# Family with sequence similarity 114 member A1 (FAM114A1), Equus caballus [A0A9L0SXF6]

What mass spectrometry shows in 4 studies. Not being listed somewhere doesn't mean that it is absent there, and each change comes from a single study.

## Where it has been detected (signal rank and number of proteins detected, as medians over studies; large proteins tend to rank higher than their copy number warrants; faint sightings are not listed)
- myofibroblasts; rank 760 of 3200 (1 study)
- superficial digital flexor tendon; rank 1400 of 4600 (1 study)
- deep digital flexor tendon; rank 1400 of 3900 (1 study)
- common digital extensor tendon; rank 1400 of 3800 (1 study)
- articular cartilage; rank 1500 of 3000 (1 study)
- right atrium; rank 3100 of 4800 (1 study)
- right ventricle; rank 3100 of 4600 (1 study)
- left ventricle; rank 3100 of 4500 (1 study)